# Plasmodium falciparum PF3D7_0108100, Uncharacterized protein

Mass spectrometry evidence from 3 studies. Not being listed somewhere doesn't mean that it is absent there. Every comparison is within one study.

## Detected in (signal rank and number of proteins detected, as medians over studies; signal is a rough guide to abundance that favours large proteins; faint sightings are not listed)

  cultured cells; no. 2600 of 3900 (2 studies, 2500 to 2800)
  gametocytes; no. 3000 of 4300 (1 study)
  asexual blood stage (Plasmodium falciparum with Homo sapiens); no. 3800 of 5900 (1 study)

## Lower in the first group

  Plasmodium falciparum gametocytes in cultured human red blood cells | GD1 knockout vs wild type, day 5 | 1.9-fold (n=5)